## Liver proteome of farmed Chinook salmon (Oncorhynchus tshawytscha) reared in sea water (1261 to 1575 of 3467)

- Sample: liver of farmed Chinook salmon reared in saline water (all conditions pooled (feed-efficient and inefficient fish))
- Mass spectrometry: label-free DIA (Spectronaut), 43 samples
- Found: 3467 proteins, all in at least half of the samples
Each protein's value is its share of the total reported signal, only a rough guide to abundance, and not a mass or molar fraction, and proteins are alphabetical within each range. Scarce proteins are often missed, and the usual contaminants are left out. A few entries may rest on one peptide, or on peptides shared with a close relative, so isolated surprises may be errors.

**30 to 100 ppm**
gene or accession	name
XP_024228542.1	keratin, type II cytoskeletal 8-like
XP_024229300.1	dehydrogenase/reductase SDR family member 4-like isoform X1
XP_024229435.1	phospholipase A-2-activating protein-like
XP_024229496.1	coronin-1B-like
XP_024230018.1	vesicle-associated membrane protein-associated protein A-like
XP_024230394.1	ATP-binding cassette sub-family D member 3-like
XP_024230450.1	ras suppressor protein 1
XP_024230666.1	protein/nucleic acid deglycase DJ-1-like
XP_024230725.1	poly(U)-binding-splicing factor PUF60-like isoform X1
XP_024230747.1	protein CDV3 homolog isoform X1
XP_024230964.1	prostaglandin E synthase 3-like isoform X1
XP_024231039.1	cAMP-dependent protein kinase type II-alpha regulatory subunit-like isoform X1
XP_024231455.1	NADH-cytochrome b5 reductase 3-like isoform X1
XP_024232104.1	la-related protein 4-like isoform X1
XP_024232132.1	uncharacterized protein LOC112216393
XP_024232143.1	pyridoxal phosphate homeostasis protein-like
XP_024232626.1	solute carrier organic anion transporter family member 1C1-like
XP_024232725.1	adenosylhomocysteinase 3
XP_024233185.1	DNA-(apurinic or apyrimidinic site) lyase
XP_024233339.1	histone H1x
XP_024233390.1	ruvB-like 1
XP_024233674.1	syntaxin-7-like
XP_024233906.1	phosphoacetylglucosamine mutase
XP_024234194.1	pre-mRNA-processing factor 39-like
XP_024234195.1	peptidyl-prolyl cis-trans isomerase FKBP3-like isoform X1
XP_024234235.1	alpha-1-antitrypsin homolog
XP_024234665.1	proteasome subunit alpha type-1
XP_024234834.1	diamine acetyltransferase 2-like
XP_024234845.1	fatty acid hydroxylase domain-containing protein 2 isoform X1
XP_024235386.1	choline/ethanolamine kinase
XP_024235417.1	26S proteasome non-ATPase regulatory subunit 7-like
XP_024235933.1	probable 2-oxoglutarate dehydrogenase E1 component DHKTD1, mitochondrial
XP_024236310.1	gelsolin-like
XP_024236389.1	developmentally-regulated GTP-binding protein 1
XP_024236403.1	S-adenosylmethionine synthase-like
XP_024236723.1	voltage-dependent anion-selective channel protein 2-like isoform X2
XP_024236731.1	transmembrane emp24 domain-containing protein 2 isoform X2
XP_024236955.1	protein transport protein Sec16A isoform X1
XP_024236989.1	26S proteasome non-ATPase regulatory subunit 5
XP_024237228.1	long-chain fatty acid transport protein 6
XP_024237229.1	isochorismatase domain-containing protein 1
XP_024237238.1	serine palmitoyltransferase 1
XP_024237273.1	receptor expression-enhancing protein 5-like
XP_024237406.1	actin-related protein 2/3 complex subunit 5-like protein
XP_024237506.1	kynurenine--oxoglutarate transaminase 1 isoform X1
XP_024237782.1	phytanoyl-CoA dioxygenase domain-containing protein 1 isoform X2
XP_024238143.1	pentraxin fusion protein-like
XP_024238979.1	ras-related protein Rap-1A-like
XP_024239103.1	CDGSH iron-sulfur domain-containing protein 1-like isoform X2
XP_024239264.1	cytochrome P450 3A27-like
XP_024239570.1	dihydropteridine reductase-like isoform X1
XP_024239711.1	chitinase domain-containing protein 1
XP_024239857.1	V-type proton ATPase subunit S1-like
XP_024240051.1	microtubule-associated protein RP/EB family member 1-like isoform X1
XP_024240789.1	mimecan-like
XP_024240880.1	complement C1q tumor necrosis factor-related protein 3-like isoform X1
XP_024241159.1	FAD synthase-like
XP_024242088.1	C-reactive protein-like
XP_024242151.1	RNA-binding protein 39-like isoform X2
XP_024243553.1	protein phosphatase 1B-like isoform X1
XP_024243582.1	guanine nucleotide-binding protein subunit alpha-13-like isoform X1
XP_024244084.1	glutamate--cysteine ligase catalytic subunit-like
XP_024244163.1	annexin A11-like
XP_024244233.1	leucine-rich PPR motif-containing protein, mitochondrial
XP_024244599.1	mannose-1-phosphate guanyltransferase alpha-A-like isoform X1
XP_024244734.1	lupus La protein homolog B-like
XP_024244822.1	calphotin-like
XP_024244901.1	von Willebrand factor A domain-containing protein 8
XP_024244954.1	probable ubiquitin carboxyl-terminal hydrolase FAF-X isoform X1
XP_024245117.1	splicing factor U2AF 35 kDa subunit isoform X1
XP_024245142.1	ATP-dependent (S)-NAD(P)H-hydrate dehydratase isoform X7
XP_024245436.1	translin
XP_024245441.1	peroxisomal carnitine O-octanoyltransferase-like isoform X1
XP_024245563.1	RNA-binding protein 45-like
XP_024245651.1	heat shock protein 75 kDa, mitochondrial
XP_024245761.1	adenylosuccinate lyase-like
XP_024246779.1	probable ATP-dependent RNA helicase ddx6
XP_024246955.1	probable N-acetyltransferase camello isoform X1
XP_024247226.1	proteasome subunit alpha type-7
XP_024247696.1	gelsolin-like
XP_024248033.1	protoporphyrinogen oxidase-like
XP_024248180.1	calponin-3-like
XP_024248282.1	mycophenolic acid acyl-glucuronide esterase, mitochondrial-like
XP_024248462.1	transmembrane protein 14C-like
XP_024248594.1	acyl-CoA-binding domain-containing protein 5A-like
XP_024248634.1	phosphatidylinositide phosphatase SAC1-A-like
XP_024248696.1	dnaJ homolog subfamily C member 13-like isoform X1
XP_024248906.1	protein phosphatase 1 regulatory subunit 3G-like
XP_024248925.1	kinesin-1 heavy chain
XP_024249218.1	C-terminal-binding protein 2-like isoform X1
XP_024250474.1	UDP-glucose 6-dehydrogenase-like
XP_024250523.1	dipeptidyl peptidase 3-like
XP_024250573.1	ruvB-like 2 isoform X1
XP_024250594.1	coatomer subunit delta-like
XP_024251794.1	splicing factor, proline- and glutamine-rich-like
XP_024251897.1	carnitine O-acetyltransferase-like
XP_024252155.1	AP-1 complex subunit mu-2-like
XP_024252242.1	arsenite methyltransferase
XP_024252365.1	beta-2-glycoprotein 1-like
XP_024252413.1	26S proteasome regulatory subunit 6B isoform X1
XP_024252455.1	complement C3-like
XP_024252893.1	V-type proton ATPase subunit G 1-like
XP_024253107.1	actin-related protein 2/3 complex subunit 3
XP_024253177.1	delta-aminolevulinic acid dehydratase-like
XP_024253226.1	far upstream element-binding protein 3-like isoform X3
XP_024253544.1	complement factor B-like isoform X1
XP_024253781.1	EH domain-containing protein 1-like
XP_024253958.1	stromal cell-derived factor 2-like
XP_024254882.1	protein kinase C and casein kinase II substrate protein 3-like
XP_024254968.1	DNA damage-binding protein 1
XP_024255013.1	src substrate cortactin-like isoform X1
XP_024255503.1	nicotinamide/nicotinic acid mononucleotide adenylyltransferase 1-like
XP_024255529.1	spermidine synthase-like
XP_024255610.1	ADP-ribosylation factor-like protein 8A
XP_024256145.1	intelectin
XP_024256418.1	kinectin-like isoform X1
XP_024256496.1	NADH dehydrogenase [ubiquinone] iron-sulfur protein 5-like
XP_024256564.1	cell division control protein 42 homolog
XP_024256616.1	estradiol 17-beta-dehydrogenase 8-like
XP_024257608.1	syntaxin-binding protein 3-like
XP_024257692.1	butyrophilin subfamily 1 member A1-like
XP_024258276.1	pre-mRNA-splicing factor ATP-dependent RNA helicase DHX15-like
XP_024258317.1	programmed cell death protein 4-like
XP_024258486.1	glutathione S-transferase theta-3-like isoform X1
XP_024258652.1	rabankyrin-5-like isoform X1
XP_024258900.1	neuroblast differentiation-associated protein AHNAK-like isoform X1
XP_024259100.1	rho GDP-dissociation inhibitor 1-like isoform X2
XP_024259240.1	cytochrome P450 2K1-like
XP_024259542.1	extracellular matrix protein 1-like isoform X1
XP_024260243.1	sideroflexin-1-like isoform X1
XP_024260301.1	histone deacetylase complex subunit SAP18-like
XP_024260538.1	importin-7-like
XP_024260862.1	eukaryotic translation initiation factor 3 subunit F-like
XP_024260906.1	methionine--tRNA ligase, cytoplasmic-like
XP_024260957.1	protein LYRIC-like
XP_024261100.1	NADH dehydrogenase [ubiquinone] iron-sulfur protein 4, mitochondrial, partial
XP_024261214.1	eukaryotic translation initiation factor 2A-like
XP_024261524.1	derlin-1
XP_024261537.1	aspartyl aminopeptidase-like
XP_024261540.1	UDP-glucose:glycoprotein glucosyltransferase 2-like isoform X1
XP_024261546.1	lipopolysaccharide-responsive and beige-like anchor protein
XP_024261639.1	pyridoxal kinase-like
XP_024261763.1	decorin-like
XP_024262357.1	chloride intracellular channel protein 5-like
XP_024262460.1	clathrin interactor 1-like
XP_024262513.1	10 kDa heat shock protein, mitochondrial isoform X2
XP_024262672.1	high mobility group-T protein-like
XP_024262752.1	phosphatidylinositol-binding clathrin assembly protein-like
XP_024262816.1	eukaryotic translation initiation factor 3 subunit M
XP_024263071.1	ras-related protein Ral-B
XP_024263072.1	acyl-coenzyme A thioesterase 13
XP_024263286.1	ictacalcin-like
XP_024263291.1	dihydroxyacetone phosphate acyltransferase-like
XP_024263815.1	uncharacterized protein LOC112239612
XP_024263830.1	succinate--CoA ligase
XP_024264209.1	3-mercaptopyruvate sulfurtransferase-like
XP_024264253.1	fibrinogen beta chain
XP_024264592.1	coagulation factor X-like
XP_024264797.1	nucleosome assembly protein 1-like 1
XP_024265186.1	ATP-dependent RNA helicase DDX1-like
XP_024265249.1	mitochondrial proton/calcium exchanger protein isoform X1
XP_024265327.1	complement C3-like
XP_024265592.1	U2 small nuclear ribonucleoprotein A'-like, partial
XP_024265658.1	pyrroline-5-carboxylate reductase 1, mitochondrial-like
XP_024265912.1	methylthioribose-1-phosphate isomerase, partial
XP_024266041.1	annexin A2-B-like
XP_024266236.1	acidic leucine-rich nuclear phosphoprotein 32 family member B-like
XP_024266295.1	60S ribosomal protein L8-like
XP_024266425.1	ethanolamine-phosphate cytidylyltransferase-like
XP_024266835.1	glutaredoxin 3-like, partial
XP_024267548.1	kynurenine formamidase
XP_024267637.1	2-hydroxyacyl-CoA lyase 1-like
XP_024268520.1	transforming protein RhoA-like
XP_024268932.1	serine/threonine-protein kinase PAK 2-like
XP_024270015.1	60S acidic ribosomal protein P1-like
XP_024270126.1	complement C3-like
XP_024270168.1	mannosyl-oligosaccharide 1,2-alpha-mannosidase IA-like isoform X1
XP_024270298.1	eukaryotic translation initiation factor 4B-like isoform X1
XP_024270427.1	programmed cell death protein 10-like
XP_024270727.1	C-type lectin domain family 4 member E-like
XP_024271691.1	inorganic pyrophosphatase-like
XP_024271864.1	proliferation-associated protein 2G4-like
XP_024272113.1	acyl-coenzyme A thioesterase 9, mitochondrial-like isoform X1
XP_024272174.1	electron transfer flavoprotein-ubiquinone oxidoreductase, mitochondrial isoform X1
XP_024272476.1	apoptosis inhibitor 5-like
XP_024272665.1	retinoid-inducible serine carboxypeptidase
XP_024272715.1	ubiquitin-like modifier-activating enzyme ATG7
XP_024272805.1	immediate early response 3-interacting protein 1
XP_024273045.1	protein SET-like
XP_024273224.1	U5 small nuclear ribonucleoprotein 200 kDa helicase
XP_024273559.1	putative aminopeptidase W07G4.4
XP_024273560.1	fumarylacetoacetate hydrolase domain-containing protein 2-like
XP_024274116.1	delta(24)-sterol reductase
XP_024274482.1	cytochrome b-c1 complex subunit Rieske, mitochondrial-like
XP_024274494.1	phosphorylase b kinase regulatory subunit beta-like isoform X1
XP_024274571.1	cytochrome c oxidase subunit 5A, mitochondrial-like
XP_024274924.1	cytochrome P450 1A1
XP_024275022.1	cysteine--tRNA ligase, cytoplasmic
XP_024275205.1	mevalonate kinase-like
XP_024275327.1	ezrin-like
XP_024275524.1	proteasome subunit alpha type-6-like
XP_024276067.1	unconventional myosin-XVIIIa-like
XP_024276102.1	eukaryotic peptide chain release factor subunit 1
XP_024276172.1	atypical kinase COQ8A, mitochondrial
XP_024276194.1	CAD protein-like isoform X1
XP_024276264.1	alpha-N-acetylgalactosaminidase-like
XP_024276371.1	protein sel-1 homolog 1-like isoform X1
XP_024276553.1	heat shock protein HSP 90-alpha
XP_024276836.1	lipoamide acyltransferase component of branched-chain alpha-keto acid dehydrogenase complex, mitochondrial-like
XP_024276925.1	uncharacterized protein LOC112250753
XP_024277036.1	mitochondrial import inner membrane translocase subunit Tim13
XP_024277106.1	basigin-like isoform X1
XP_024277152.1	dual specificity mitogen-activated protein kinase kinase 2
XP_024277569.1	proteasome subunit beta type-5-like
XP_024277690.1	uncharacterized protein LOC112251146 isoform X1
XP_024277732.1	ubiquitin carboxyl-terminal hydrolase isozyme L5 isoform X1
XP_024278679.1	protein arginine N-methyltransferase 1 isoform X1
XP_024278755.1	calumenin-like isoform X1
XP_024278944.1	cystathionine gamma-lyase-like
XP_024278955.1	nicalin-1 isoform X1
XP_024279181.1	tyrosine aminotransferase-like
XP_024279291.1	aspartate aminotransferase, mitochondrial-like
XP_024279615.1	GTPase KRas isoform X2
XP_024279642.1	tetratricopeptide repeat protein 38
XP_024279643.1	nucleolysin TIAR-like isoform X1
XP_024279957.1	rab GDP dissociation inhibitor beta-like
XP_024279958.1	CUGBP Elav-like family member 2 isoform X1
XP_024280031.1	hyaluronan-binding protein 2
XP_024280066.1	peroxisomal N(1)-acetyl-spermine/spermidine oxidase
XP_024280208.1	eukaryotic translation initiation factor 3 subunit A-like isoform X1
XP_024280217.1	monoacylglycerol lipase ABHD12-like isoform X1
XP_024280234.1	regulator of microtubule dynamics protein 2-like isoform X1
XP_024280316.1	transmembrane protein 229B-like
XP_024280318.1	cytochrome c oxidase subunit 7A-related protein, mitochondrial-like
XP_024280740.1	vitamin K epoxide reductase complex subunit 1-like protein 1
XP_024280845.1	spectrin beta chain, non-erythrocytic 1-like isoform X1
XP_024281407.1	hemopexin-like
XP_024281798.1	GDP-Man:Man(3)GlcNAc(2)-PP-Dol alpha-1,2-mannosyltransferase-like isoform X1
XP_024281964.1	core histone macro-H2A.2-like isoform X1
XP_024282094.1	complement C1q-like protein 2
XP_024282157.1	microtubule-associated proteins 1A/1B light chain 3A
XP_024282793.1	26S proteasome non-ATPase regulatory subunit 6
XP_024282917.1	pantothenate kinase 4-like isoform X1
XP_024282948.1	proteasome subunit alpha type-5
XP_024283139.1	poly
XP_024283149.1	exportin-2-like
XP_024283253.1	sulfite oxidase, mitochondrial
XP_024283858.1	nuclear receptor coactivator 5 isoform X1
XP_024284265.1	reticulon-4-like isoform X4
XP_024284481.1	vesicular integral-membrane protein VIP36-like isoform X1
XP_024284574.1	MORC family CW-type zinc finger protein 3-like
XP_024284677.1	MICOS complex subunit MIC60 isoform X1
XP_024284883.1	voltage-dependent anion-selective channel protein 2-like
XP_024284937.1	pre-mRNA-processing factor 19 isoform X2
XP_024284987.1	transmembrane 9 superfamily member 2-like isoform X1
XP_024284990.1	RNA-binding motif protein, X chromosome-like isoform X1
XP_024285024.1	ras-related protein Rab-6A-like isoform X1
XP_024285261.1	H/ACA ribonucleoprotein complex subunit 1
XP_024285961.1	protein Z-dependent protease inhibitor-like
XP_024286159.1	protein transport protein Sec23A
XP_024286405.1	sideroflexin-1 isoform X2
XP_024286495.1	vacuolar protein sorting-associated protein 26A
XP_024286740.1	heterogeneous nuclear ribonucleoprotein K-like isoform X1
XP_024286897.1	NAD(P) transhydrogenase, mitochondrial-like isoform X1
XP_024287048.1	annexin A4-like
XP_024287153.1	non-POU domain-containing octamer-binding protein-like
XP_024287567.1	dehydrogenase/reductase SDR family member 11
XP_024288038.1	leucine--tRNA ligase, cytoplasmic-like
XP_024288978.1	28 kDa heat- and acid-stable phosphoprotein-like isoform X1
XP_024289449.1	TBC1 domain family member 17-like
XP_024289570.1	cytochrome c oxidase subunit NDUFA4-like
XP_024289591.1	eukaryotic peptide chain release factor GTP-binding subunit ERF3A-like
XP_024290056.1	serine/threonine-protein kinase OSR1-like
XP_024290179.1	FACT complex subunit SPT16-like
XP_024290424.1	placenta-specific gene 8 protein-like
XP_024290617.1	sex hormone-binding globulin-like
XP_024290641.1	ependymin-like
XP_024290887.1	eukaryotic initiation factor 4A-II
XP_024291103.1	ubiquitin-60S ribosomal protein L40-like
XP_024291327.1	25-hydroxycholesterol 7-alpha-hydroxylase-like
XP_024291398.1	uroporphyrinogen decarboxylase-like
XP_024291756.1	microsomal glutathione S-transferase 3-like
XP_024292736.1	mitochondrial 2-oxodicarboxylate carrier
XP_024293230.1	adenylosuccinate synthetase isozyme 1 C
XP_024293285.1	microsomal glutathione S-transferase 3-like
XP_024293437.1	saccharopine dehydrogenase-like oxidoreductase
XP_024293553.1	tryptophan--tRNA ligase, cytoplasmic
XP_024293712.1	mitochondrial 2-oxoglutarate/malate carrier protein
XP_024294515.1	drebrin-like protein A
XP_024294574.1	dynamin-1-like protein isoform X1
XP_024294739.1	malectin
XP_024295977.1	lysine--tRNA ligase isoform X1
XP_024296186.1	60S acidic ribosomal protein P2-like
XP_024296511.1	hemopexin-like
XP_024296647.1	protein NDRG1-like isoform X1
XP_024296658.1	probable acyl-CoA dehydrogenase 6
XP_024296908.1	digestive cysteine proteinase 1-like
XP_024297221.1	hepatoma-derived growth factor-like isoform X1
XP_024297330.1	NADH dehydrogenase [ubiquinone] 1 beta subcomplex subunit 9
XP_024298035.1	bleomycin hydrolase isoform X1
XP_024298045.1	unconventional myosin-Ic-like
XP_024298076.1	transgelin-like isoform X1
XP_024298185.1	proteasome subunit alpha type-6-like
XP_024298722.1	vacuolar protein sorting-associated protein 26B-like
XP_024298926.1	galectin-9-like
XP_024298957.1	serpin H1-like
XP_024299087.1	sigma intracellular receptor 2
XP_024299214.1	sulfide:quinone oxidoreductase, mitochondrial-like
XP_024299675.1	calpain-2 catalytic subunit-like
XP_024299827.1	cytochrome P450 20A1-like
XP_024300152.1	14-3-3 protein beta/alpha-1-like
XP_024300308.1	enoyl-CoA hydratase domain-containing protein 3, mitochondrial-like isoform X1
XP_024300625.1	cytochrome c1, heme protein, mitochondrial-like
XP_024300628.1	uncharacterized protein LOC112266920 isoform X1
XP_024300672.1	eukaryotic translation initiation factor 2 subunit 2-like